# Oryza sativa Os04g0403500 (OSJNBb0118P14.7 protein)

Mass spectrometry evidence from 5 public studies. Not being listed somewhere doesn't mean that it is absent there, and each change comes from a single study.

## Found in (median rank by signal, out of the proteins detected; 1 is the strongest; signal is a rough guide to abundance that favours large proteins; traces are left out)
leaf  #860 of 6200 (3 studies, 670 to 1400)
seedling  #860 of 4200 (1 study)
shoot  #1300 of 4300 (1 study)
shoot (Oryza sativa with Rhizoctonia solani)  #1400 of 4300 (1 study)